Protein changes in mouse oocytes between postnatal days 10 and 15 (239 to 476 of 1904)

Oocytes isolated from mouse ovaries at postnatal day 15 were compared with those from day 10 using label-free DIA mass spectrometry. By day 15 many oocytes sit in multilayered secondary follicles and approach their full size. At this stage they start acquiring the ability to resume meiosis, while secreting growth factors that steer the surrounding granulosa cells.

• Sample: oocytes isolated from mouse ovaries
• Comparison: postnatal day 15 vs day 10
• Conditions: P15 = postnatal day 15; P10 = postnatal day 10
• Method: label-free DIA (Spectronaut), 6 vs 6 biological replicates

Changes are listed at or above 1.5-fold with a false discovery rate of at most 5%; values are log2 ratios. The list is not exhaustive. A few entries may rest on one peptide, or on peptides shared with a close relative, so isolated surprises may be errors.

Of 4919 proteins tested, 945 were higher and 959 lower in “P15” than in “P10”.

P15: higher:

| Gene | Protein name | Log2 ratio | Consistent replicates |
| --- | --- | --- | --- |
| Kif2c | Kinesin-like protein KIF2C | +2.3 | 6/6 |
| Fbxw19 | F-box and WD-40 domain protein 19 | +2.3 | 6/6 |
| Asap2 | Arf-GAP with SH3 domain, ANK repeat and PH domain-containing protein 2 | +2.3 | 4/4 |
| Fastkd5 | FAST kinase domain-containing protein 5, mitochondrial | +2.3 | 2/2 |
| Edrf1 | Erythroid differentiation-related factor 1 | +2.3 | 3/3 |
| Wdr82 | WD repeat-containing protein 82 | +2.3 | 6/6 |
| Synpo | Synaptopodin | +2.3 | 3/3 |
| Amt | Aminomethyltransferase, mitochondrial | +2.3 | 5/5 |
| Tpm3-rs7 | Tropomyosin 3, related sequence 7 | +2.3 | 6/6 |
| Dnmt1 | DNA (cytosine-5)-methyltransferase 1 | +2.3 | 6/6 |
| Slc26a7 | Anion exchange transporter | +2.3 | 3/3 |
| Klhl8 | Kelch-like protein 8 | +2.3 | 6/6 |
| Klhdc3 | Kelch domain-containing protein 3 | +2.3 | 4/4 |
| Myo1b | Myo1b protein | +2.3 | 6/6 |
| Sgsm1 | Small G protein signaling modulator 1 | +2.2 | 6/6 |
| Bsg | Basigin | +2.2 | 6/6 |
| Spry4 | Protein sprouty homolog 4 | +2.2 | 5/5 |
| Ivd | Isovaleryl-CoA dehydrogenase, mitochondrial | +2.2 | 6/6 |
| Rps6ka6 | Ribosomal protein S6 kinase alpha-6 | +2.2 | 5/5 |
| Gtf2b | Transcription initiation factor IIB | +2.2 | 6/6 |
| Col6a4 | Collagen alpha-4(VI) chain | +2.2 | 4/4 |
| Oas1e | 2'-5' oligoadenylate synthetase 1E | +2.2 | 6/6 |
| Polr2g | DNA-directed RNA polymerase II subunit RPB7 | +2.2 | 6/6 |
| Eif4e3 | Eukaryotic translation initiation factor 4E type 3 | +2.2 | 6/6 |
| Gja1 | Gap junction alpha-1 protein | +2.2 | 6/6 |
| Itsn2 | Intersectin-2 | +2.2 | 6/6 |
| Isca1 | Iron-sulfur cluster assembly 1 homolog, mitochondrial | +2.1 | 6/6 |
| Tnfaip8 | Tumor necrosis factor alpha-induced protein 8 | +2.1 | 6/6 |
| Shcbp1 | SHC SH2 domain-binding protein 1 | +2.1 | 6/6 |
| Col22a1 | Collagen, type XXII, alpha 1 | +2.1 | 6/6 |
| Ptgr1 | Prostaglandin reductase 1 | +2.1 | 6/6 |
| Pramel29 | PRAME-like 29 | +2.1 | 6/6 |
| Rap2b | Ras-related protein Rap-2b | +2.1 | 6/6 |
| Nlrp9a | NACHT, LRR and PYD domains-containing protein 9A | +2.1 | 6/6 |
| Med28 | Mediator of RNA polymerase II transcription subunit 28 | +2.1 | 6/6 |
| Fmo5 | Flavin-containing monooxygenase 5 | +2.1 | 6/6 |
| Amn1 | Protein AMN1 homolog | +2.1 | 5/5 |
| Itgb5 | Integrin beta-5 | +2.1 | 5/5 |
| Nedd4 | E3 ubiquitin-protein ligase NEDD4 | +2.1 | 6/6 |
| Btbd10 | BTB/POZ domain-containing protein 10 | +2.1 | 3/3 |
| Lamb1 | Laminin subunit beta-1 | +2.1 | 6/6 |
| Dtx2 | Probable E3 ubiquitin-protein ligase DTX2 | +2.1 | 6/6 |
| 5031439G07Rik | RIKEN cDNA 5031439G07 gene | +2.1 | 6/6 |
| Thoc2 | THO complex subunit 2 | +2.0 | 6/6 |
| Fbxw22 | F-box and WD-40 domain protein 22 | +2.0 | 6/6 |
| Septin2 | Septin-2 | +2.0 | 6/6 |
| Igsf11 | Immunoglobulin superfamily member 11 | +2.0 | 4/4 |
| Tpm4 | Tropomyosin alpha-4 chain | +2.0 | 6/6 |
| Septin10 | Septin-10 | +2.0 | 6/6 |
| Ralb | Ras-related protein Ral-B | +2.0 | 5/5 |
| Spdl1 | Protein Spindly | +2.0 | 5/5 |
| Spin1 | Spindlin-1 | +2.0 | 6/6 |
| Ep300 | Histone acetyltransferase p300 | +2.0 | 3/3 |
| Emc6 | ER membrane protein complex subunit 6 | +2.0 | 2/2 |
| Kdm2b | Lysine-specific demethylase 2B | +2.0 | 6/6 |
| Laptm4b | Lysosomal-associated transmembrane protein 4B | +2.0 | 6/6 |
| Homer2 | Homer protein homolog 2 | +2.0 | 5/5 |
| Cdc42ep5 | Cdc42 effector protein 5 | +1.9 | 6/6 |
| Lhfpl2 | LHFPL tetraspan subfamily member 2 protein | +1.9 | 6/6 |
| Ptp4a2 | Protein tyrosine phosphatase type IVA 2 | +1.9 | 6/6 |
| Tmem59 | Transmembrane protein 59 | +1.9 | 6/6 |
| Hpcal1 | Hippocalcin-like protein 1 | +1.9 | 6/6 |
| Aass | Alpha-aminoadipic semialdehyde synthase, mitochondrial | +1.9 | 6/6 |
| Olah | S-acyl fatty acid synthase thioesterase, medium chain | +1.9 | 6/6 |
| Zar1l | Protein ZAR1-like | +1.9 | 6/6 |
| Calb1 | Calbindin | +1.9 | 5/5 |
| Wnt6 | Protein Wnt-6 | +1.9 | 6/6 |
| Rbms2 | RNA-binding motif, single-stranded-interacting protein 2 | +1.9 | 6/6 |
| Orc2 | Origin recognition complex subunit 2 | +1.9 | 5/5 |
| Slc45a3 | Solute carrier family 45 member 3 | +1.9 | 6/6 |
| Cks2 | Cyclin-dependent kinases regulatory subunit 2 | +1.9 | 6/6 |
| Ltv1 | Protein LTV1 homolog | +1.9 | 3/3 |
| Nedd1 | Protein NEDD1 | +1.9 | 6/6 |
| Rapgef5 | Rap guanine nucleotide exchange factor 5 | +1.9 | 5/6 |
| Dnajc9 | DnaJ homolog subfamily C member 9 | +1.9 | 6/6 |
| Rab11fip4 | Rab11 family-interacting protein 4 | +1.9 | 4/4 |
| Fxr2 | Fragile X mental retardation syndrome-related protein 2 | +1.9 | 6/6 |
| Men1 | Menin | +1.8 | 6/6 |
| Marcks | Myristoylated alanine-rich C-kinase substrate | +1.8 | 6/6 |
| Arhgap28 | Rho GTPase-activating protein 28 | +1.8 | 6/6 |
| Cand2 | Cullin-associated NEDD8-dissociated protein 2 | +1.8 | 2/2 |
| Pramel15 | PRAME-like 15 | +1.8 | 6/6 |
| Cenpf | Centromere protein F | +1.8 | 6/6 |
| Plk1 | Serine/threonine-protein kinase PLK1 | +1.8 | 6/6 |
| Bpgm | Bisphosphoglycerate mutase | +1.8 | 6/6 |
| Pcyt1a | Choline-phosphate cytidylyltransferase A | +1.8 | 6/6 |
| Dgkk | Diacylglycerol kinase | +1.8 | 5/5 |
| H2-Aa | H-2 class II histocompatibility antigen, A-D alpha chain | +1.7 | 4/4 |
| Rdh12 | Retinol dehydrogenase 12 | +1.7 | 6/6 |
| Chchd2 | Coiled-coil-helix-coiled-coil-helix domain-containing protein 2 | +1.7 | 6/6 |
| Ncapg | Non-SMC condensin I complex, subunit G | +1.7 | 6/6 |
| Smim8 | Small integral membrane protein 8 | +1.7 | 2/2 |
| Trim36 | E3 ubiquitin-protein ligase Trim36 | +1.7 | 6/6 |
| Adgrg1 | Adhesion G-protein coupled receptor G1 | +1.7 | 6/6 |
| Nkiras1 | NF-kappa-B inhibitor-interacting Ras-like protein 1 | +1.7 | 6/6 |
| Aldh3a2 | Aldehyde dehydrogenase family 3 member A2 | +1.7 | 6/6 |
| Slc7a6os | Probable RNA polymerase II nuclear localization protein SLC7A6OS | +1.7 | 6/6 |
| Nudcd3 | NudC domain-containing protein 3 | +1.7 | 6/6 |
| Slc3a2 | Amino acid transporter heavy chain SLC3A2 | +1.7 | 6/6 |
| Dipk2a | Divergent protein kinase domain 2A | +1.7 | 6/6 |
| Pla2g12a | Group XIIA secretory phospholipase A2 | +1.7 | 5/6 |
| Lman2 | Vesicular integral-membrane protein VIP36 | +1.7 | 6/6 |
| Mfge8 | Lactadherin | +1.7 | 6/6 |
| Afg3l2 | Mitochondrial inner membrane m-AAA protease component AFG3L2 | +1.7 | 6/6 |
| Cisd1 | CDGSH iron-sulfur domain-containing protein 1 | +1.7 | 5/6 |
| Cpa1 | Carboxypeptidase A1 | +1.7 | 6/6 |
| Fbxw21 | F-box and WD-40 domain protein 21 | +1.7 | 6/6 |
| Oas1h | 2',5'-oligoadenylate synthetase-like 6 | +1.7 | 6/6 |
| Chek1 | Serine/threonine-protein kinase Chk1 | +1.7 | 6/6 |
| Pxmp2 | Peroxisomal membrane protein 2 | +1.7 | 5/5 |
| Nmrk1 | Nicotinamide riboside kinase 1 | +1.6 | 4/4 |
| Ap1m2 | AP-1 complex subunit mu-2 | +1.6 | 6/6 |
| Pramel25 | PRAME-like 25 | +1.6 | 6/6 |
| Rybp | RING1 and YY1-binding protein | +1.6 | 2/2 |
| Ncaph | Condensin complex subunit 2 | +1.6 | 6/6 |
| Mettl7a3 | Methyltransferase-like 7A3 | +1.6 | 6/6 |
| Izumo1r | Sperm-egg fusion protein Juno | +1.6 | 6/6 |
| Npm2 | Nucleoplasmin-2 | +1.6 | 6/6 |
| Ccdc117 | Coiled-coil domain-containing protein 117 | +1.6 | 5/5 |

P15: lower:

| Symbol | Protein name | Log2 ratio | Consistent replicates |
| --- | --- | --- | --- |
| Vps26c | Vacuolar protein sorting-associated protein 26C | -2.1 | 4/4 |
| Smarca5 | SWI/SNF-related matrix-associated actin-dependent regulator of chromatin subfamily A member 5 | -2.1 | 6/6 |
| Ddx56 | Probable ATP-dependent RNA helicase DDX56 | -2.1 | 3/3 |
| Nek9 | Serine/threonine-protein kinase Nek9 | -2.1 | 5/5 |
| Rasal2 | RAS protein activator-like 2 | -2.1 | 5/5 |
| Klc3 | Kinesin light chain 3 | -2.1 | 5/5 |
| Eny2 | Transcription and mRNA export factor ENY2 | -2.1 | 6/6 |
| Mrps35 | 28S ribosomal protein S35, mitochondrial | -2.0 | 6/6 |
| Rufy3 | Protein RUFY3 | -2.0 | 6/6 |
| Mrps26 | Small ribosomal subunit protein mS26 | -2.0 | 6/6 |
| Rbm15 | RNA-binding protein 15 | -2.0 | 6/6 |
| Dpf2 | Zinc finger protein ubi-d4 | -2.0 | 6/6 |
| Raly | RNA-binding protein Raly | -2.0 | 6/6 |
| Emd | Emerin | -2.0 | 6/6 |
| Srsf9 | Serine/arginine-rich splicing factor 9 | -2.0 | 6/6 |
| Ddx11 | ATP-dependent DNA helicase DDX11 | -2.0 | 6/6 |
| Tmem205 | Transmembrane protein 205 | -2.0 | 3/3 |
| Mtm1 | Myotubularin | -2.0 | 2/2 |
| Prmt3 | Protein arginine N-methyltransferase 3 | -2.0 | 6/6 |
| 2410002F23Rik | RIKEN cDNA 2410002F23 gene | -2.0 | 3/3 |
| Mrpl58 | Large ribosomal subunit protein mL62 | -2.0 | 6/6 |
| Rbm12 | RNA-binding protein 12 | -2.0 | 5/5 |
| Soat1 | Sterol O-acyltransferase 1 | -2.0 | 6/6 |
| Fam98b | Protein FAM98B | -2.0 | 5/5 |
| Smarcb1 | SWI/SNF-related matrix-associated actin-dependent regulator of chromatin subfamily B member 1 | -2.0 | 6/6 |
| Zmym3 | Zinc finger MYM-type protein 3 | -2.0 | 3/3 |
| Qrich1 | Transcriptional regulator QRICH1 | -2.0 | 6/6 |
| Tcerg1 | Transcription elongation regulator 1 | -1.9 | 6/6 |
| Heatr3 | HEAT repeat-containing protein 3 | -1.9 | 6/6 |
| Gtf2e1 | General transcription factor IIE subunit 1 | -1.9 | 6/6 |
| Akap11 | A kinase (PRKA) anchor protein 11 | -1.9 | 6/6 |
| Hmgn2 | Non-histone chromosomal protein HMG-17 | -1.9 | 6/6 |
| Oga | Protein O-GlcNAcase | -1.9 | 6/6 |
| Ugt8 | 2-hydroxyacylsphingosine 1-beta-galactosyltransferase | -1.9 | 5/5 |
| Map3k4 | Mitogen-activated protein kinase kinase kinase 4 | -1.9 | 6/6 |
| Dpy30 | Protein dpy-30 homolog | -1.9 | 6/6 |
| Ncoa5 | Nuclear receptor coactivator 5 | -1.9 | 6/6 |
| Atxn2 | Ataxin-2 | -1.9 | 6/6 |
| Khdrbs1 | KH domain-containing, RNA-binding, signal transduction-associated protein 1 | -1.9 | 6/6 |
| Psip1 | PC4 and SFRS1-interacting protein | -1.9 | 6/6 |
| Ddx4 | RNA helicase | -1.8 | 6/6 |
| Pycr1 | Pyrroline-5-carboxylate reductase 1, mitochondrial | -1.8 | 5/5 |
| Pja1 | E3 ubiquitin-protein ligase Praja-1 | -1.8 | 6/6 |
| Xrn2 | 5'-3' exoribonuclease 2 | -1.8 | 3/3 |
| Pkig | cAMP-dependent protein kinase inhibitor gamma | -1.8 | 4/5 |
| Ap3m2 | AP-3 complex subunit mu-2 | -1.8 | 6/6 |
| Ppm1g | Protein phosphatase 1G | -1.8 | 6/6 |
| Glcci1 | Glucocorticoid-induced transcript 1 protein | -1.8 | 6/6 |
| Ddx39a | ATP-dependent RNA helicase DDX39A | -1.8 | 6/6 |
| Wdr62 | WD repeat-containing protein 62 | -1.8 | 6/6 |
| Htatsf1 | 17S U2 SnRNP complex component HTATSF1 | -1.8 | 6/6 |
| Rbm39 | RNA-binding protein 39 | -1.8 | 6/6 |
| Prkacb | cAMP-dependent protein kinase catalytic subunit beta | -1.8 | 6/6 |
| Gigyf1 | GRB10-interacting GYF protein 1 | -1.8 | 5/5 |
| Hnrnpab | Heterogeneous nuclear ribonucleoprotein A/B | -1.8 | 6/6 |
| Ddx5 | Probable ATP-dependent RNA helicase DDX5 | -1.8 | 6/6 |
| Srsf11 | Serine and arginine-rich-splicing factor 11 | -1.8 | 6/6 |
| Cmc2 | COX assembly mitochondrial protein 2 homolog | -1.8 | 6/6 |
| Pspc1 | Paraspeckle component 1 | -1.8 | 6/6 |
| Tor1aip1 | Torsin-1A-interacting protein 1 | -1.8 | 6/6 |
| Ythdc1 | YTH domain-containing protein 1 | -1.8 | 3/3 |
| Pqbp1 | Polyglutamine-binding protein 1 | -1.8 | 6/6 |
| Sltm | SAFB-like transcription modulator | -1.8 | 6/6 |
| Pbk | Lymphokine-activated killer T-cell-originated protein kinase | -1.8 | 3/3 |
| Anxa11 | Annexin A11 | -1.8 | 4/4 |
| Tdrd9 | ATP-dependent RNA helicase TDRD9 | -1.8 | 6/6 |
| Piwil2 | Piwi-like protein 2 | -1.8 | 6/6 |
| Noto | Homeobox protein notochord | -1.7 | 2/2 |
| Prpf4 | U4/U6 small nuclear ribonucleoprotein Prp4 | -1.7 | 6/6 |
| Gdpgp1 | GDP-D-glucose phosphorylase 1 | -1.7 | 4/4 |
| Hnrnpr | Heterogeneous nuclear ribonucleoprotein R | -1.7 | 6/6 |
| Map3k20 | Mitogen-activated protein kinase kinase kinase 20 | -1.7 | 4/4 |
| Uevld | Ubiquitin-conjugating enzyme E2 variant 3 | -1.7 | 6/6 |
| Hnrnpk | Heterogeneous nuclear ribonucleoprotein K | -1.7 | 6/6 |
| Tbk1 | Serine/threonine-protein kinase TBK1 | -1.7 | 6/6 |
| Golga4 | Golgin subfamily A member 4 | -1.7 | 6/6 |
| Srsf6 | Serine/arginine-rich splicing factor 6 | -1.7 | 6/6 |
| Dbr1 | Lariat debranching enzyme | -1.7 | 3/3 |
| Strbp | Spermatid perinuclear RNA-binding protein | -1.7 | 6/6 |
| Tsen15 | tRNA-splicing endonuclease subunit Sen15 | -1.7 | 5/5 |
| Polr3b | DNA-directed RNA polymerase III subunit RPC2 | -1.7 | 5/5 |
| Rbm3 | RNA-binding protein 3 | -1.7 | 6/6 |
| Llph | Protein LLP homolog | -1.7 | 4/4 |
| Arfgef2 | Brefeldin A-inhibited guanine nucleotide-exchange protein 2 | -1.7 | 6/6 |
| Hdgf | Hepatoma-derived growth factor | -1.7 | 6/6 |
| Msto1 | Protein misato homolog 1 | -1.7 | 6/6 |
| Bcl7a | B-cell CLL/lymphoma 7 protein family member A | -1.7 | 3/3 |
| Golga3 | Golgin subfamily A member 3 | -1.7 | 6/6 |
| Cpsf6 | Cleavage and polyadenylation specificity factor subunit 6 | -1.7 | 6/6 |
| Hnrnpu | Heterogeneous nuclear ribonucleoprotein U | -1.7 | 6/6 |
| Akap13 | A-kinase anchor protein 13 | -1.7 | 6/6 |
| Maged1 | Melanoma-associated antigen D1 | -1.7 | 6/6 |
| Rbfox2 | RNA binding protein fox-1 homolog 2 | -1.7 | 6/6 |
| Prpf38a | Pre-mRNA-splicing factor 38A | -1.7 | 6/6 |
| Rnaset2a/Rnaset2b | Ribonuclease T2-A | -1.7 | 6/6 |
| Pds5a | Sister chromatid cohesion protein PDS5 homolog A | -1.7 | 5/5 |
| Prxl2b | Prostamide/prostaglandin F synthase | -1.7 | 6/6 |
| Elavl2 | ELAV-like protein | -1.7 | 6/6 |
| Hnrnpll | Heterogeneous nuclear ribonucleoprotein L-like | -1.7 | 6/6 |
| DSCC1 | Sister chromatid cohesion protein DCC1 | -1.7 | 6/6 |
| Gid8 | Glucose-induced degradation protein 8 homolog | -1.7 | 6/6 |
| Ubr5 | E3 ubiquitin-protein ligase UBR5 | -1.6 | 6/6 |
| Snrnp70 | U1 small nuclear ribonucleoprotein 70 kDa | -1.6 | 6/6 |
| Myef2 | Myelin expression factor 2 | -1.6 | 6/6 |
| Aarsd1 | Alanyl-tRNA editing protein Aarsd1 | -1.6 | 6/6 |
| Snx2 | Sorting nexin-2 | -1.6 | 6/6 |
| Bax | Apoptosis regulator BAX | -1.6 | 6/6 |
| Srrm1 | Serine/arginine repetitive matrix protein 1 | -1.6 | 6/6 |
| Usp34 | Ubiquitin carboxyl-terminal hydrolase 34 | -1.6 | 6/6 |
| Casc3 | Protein CASC3 | -1.6 | 6/6 |
| Shroom4 | Protein Shroom4 | -1.6 | 3/3 |
| Nek1 | Serine/threonine-protein kinase Nek1 | -1.6 | 6/6 |
| Gtpbp4 | GTP-binding protein 4 | -1.6 | 4/4 |
| Hpf1 | Histone PARylation factor 1 | -1.6 | 3/3 |
| Gls | Glutaminase kidney isoform, mitochondrial | -1.6 | 3/3 |
| Mrps15 | Small ribosomal subunit protein uS15m | -1.6 | 5/5 |
| Sumo2 | Small ubiquitin-related modifier 2 | -1.6 | 5/5 |
| Ark2n | Protein ARK2N | -1.6 | 5/5 |
| Pask | PAS domain-containing serine/threonine-protein kinase | -1.6 | 6/6 |